== Arabidopsis thaliana Probable inactive receptor kinase At5g58300 (At5g58300) ==

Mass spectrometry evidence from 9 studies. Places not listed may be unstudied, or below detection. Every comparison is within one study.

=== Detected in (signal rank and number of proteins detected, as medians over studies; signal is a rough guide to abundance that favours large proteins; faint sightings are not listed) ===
* root  #2500 of 7600 (3 studies, 1800 to 3300)
* leaf  #2400 of 4300 (1 study)
* whole plant  #4500 of 7600 (2 studies, 3000 to 6000)

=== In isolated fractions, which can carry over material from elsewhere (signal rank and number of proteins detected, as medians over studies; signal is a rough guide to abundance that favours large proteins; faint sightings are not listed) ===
* root, plasma membrane  #930 of 4800 (1 study)

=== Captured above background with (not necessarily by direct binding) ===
* CASP1-TurboID vs cytosolic TurboID [streptavidin pull-downs from roots of Arabidopsis thaliana seedlings fed biotin]: quantified only in CASP1-TurboID (n=3)

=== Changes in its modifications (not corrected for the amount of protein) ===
* K317 ubiquitination (K-ε-GG) (Q9LVM0): dexamethasone (10 µM, 6 h, VND7 induction) vs mock, in VND7-VP16-GR line [10-day-old Arabidopsis thaliana seedlings]: 2.3× higher (n=4)
* K338 ubiquitination (K-ε-GG) (Q9LVM0): dexamethasone (10 µM, 6 h, VND7 induction) vs mock, in VND7-VP16-GR line [10-day-old Arabidopsis thaliana seedlings]: 2.1× higher (n=4)